== Gpr89 Golgi pH regulator in Mus musculus ==

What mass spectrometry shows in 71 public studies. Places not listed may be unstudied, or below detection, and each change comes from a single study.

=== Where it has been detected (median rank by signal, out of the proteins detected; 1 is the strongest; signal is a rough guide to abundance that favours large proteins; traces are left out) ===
- corpus callosum; #1900 of 4500 (1 study)
- dorsal root ganglion; #3000 of 7900 (3 studies, 2800 to 4200)
- submandibular gland; #2300 of 3600 (1 study)
- primary neurons; #3700 of 9200 (1 study)
- Paneth cells (Mus musculus with Salmonella enterica); #2700 of 4600 (1 study)
- Paneth cells; #2700 of 4600 (1 study)
- intestinal epithelial cells; #3500 of 7300 (1 study)
- pancreas; #3600 of 7400 (2 studies, 3400 to 3900)
- MIN6 cells; #3900 of 8300 (1 study)
- thymus; #3800 of 8000 (1 study)
- retina; #4000 of 7300 (1 study)
- cortical neurons; #3900 of 6900 (1 study)
- cortex; #3900 of 6700 (1 study)
- small intestine; #3800 of 6000 (2 studies, 2900 to 4700)
- pancreatic islets; #4500 of 8500 (2 studies, 4200 to 4800)
- brain; #4200 of 6900 (3 studies, 4000 to 5100)
- bone marrow-derived macrophages; #3900 of 6100 (1 study)
- colon epithelium (Mus musculus with Citrobacter rodentium); #4000 of 6300 (1 study)
- liver; #4300 of 7300 (12 studies, middle half 3900 to 4600)
- hepatocytes; #4500 of 7700 (2 studies, 4100 to 4900)
- lung; #4200 of 6600 (1 study)
- cytotoxic T cells; #4200 of 6800 (2 studies, 4100 to 4400)
- splenic red pulp macrophages; #4200 of 6400 (1 study)
- jejunum; #4500 of 7600 (2 studies, 2900 to 6200)
- embryonic fibroblasts; #4900 of 8800 (3 studies, 4300 to 5700)
- stomach; #4700 of 7400 (2 studies, 4600 to 4800)
- kidney; #4500 of 6700 (2 studies, 3900 to 5100)
- microglia; #5000 of 8500 (2 studies, 4900 to 5200)
- hippocampus; #4900 of 7600 (2 studies, 3900 to 5800)
- CD4+ T cells; #4800 of 7100 (1 study)
- IMG microglial cells; #5200 of 8100 (1 study)
- gonadal white adipocytes; #5100 of 7600 (1 study)
- lung fibroblasts; #4900 of 7100 (1 study)
- brown adipose tissue; #5200 of 7900 (1 study)
- kidney glomerulus; #5500 of 8800 (1 study)
- B cells; #5100 of 7500 (1 study)
- hepatoma cells; #5500 of 8600 (1 study)
- Hepa 1-6 cells; #5400 of 7800 (1 study)
- subcutaneous adipose tissue; #5700 of 8700 (1 study)
- visceral adipose tissue; #5800 of 8700 (1 study)
- spinal cord macrophages; #5700 of 8400 (1 study)
- testis; #5700 of 8500 (2 studies)
- cerebral cortex; #5800 of 8600 (1 study)
- glomeruli; #6500 of 9700 (1 study)

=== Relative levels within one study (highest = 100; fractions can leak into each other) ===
- dorsal root ganglion 100, sciatic nerve 60, paw skin 41, dorsal spinal cord 29
- fractions of neural stem cells: cytosol 100, whole 37, nucleus 5

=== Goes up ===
- primary B cells from mouse lymph nodes; activated vs naive: 9× (n=3)
- membrane fraction of bone marrow cells from INR leukemic mice co-cultured with bone marrow endothelial cells; Compound 27 Elovl1 inhibitor (7 days) vs vehicle: 1.7× (n=3)
- mouse EPP2 pancreatic cancer cells with doxycycline-induced Cas9; Elp3 knockout vs control, both with 50 nM rapamycin: 2× (n=5)
- mouse embryonic stem cell-derived gastruloids; 120 h vs 0 h: quantified only in 120 h (n=3)
- cytoplasmic fraction of livers from 3-month-old C57BL/6 mice; hepatocyte-specific Atg7 knockout vs control: 1.7×
- sorted male germ cells from mouse testis; zygotene vs leptotene spermatocytes: 3.2× (n=3)

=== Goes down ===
- B cells purified from lymph nodes of adult C57BL/6 mice; anti-IgM (40 h) vs naive: quantified only in naive (n=3)
- decellularized extracellular matrix of colon from mice; DSS colitis day 80 vs healthy: 3.6× (n=5)
- EpCAM+ colonic epithelial cells sorted from distal colon of C57BL/6 mice; wild-type C. rodentium-attached cells (6 dpi) vs uninfected: 1.4× (n=3)

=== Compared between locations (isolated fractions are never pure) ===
- extracellular vesicles from mouse 4T1 breast cancer cells; MoVes vs small EVs: 10× higher (n=3)
- extracellular vesicles from mouse 4T1 breast cancer cells; MoVes vs large EVs: 2.7× higher (n=3)
- Mus musculus; dorsal spinal cord vs dorsal root ganglia: 3.4× lower (n=6)
- mouse neural stem cells; nucleus vs whole cell input: 7.5× lower (n=4)
- mouse neural stem cells; nucleus vs cytosol: 20× lower (n=4)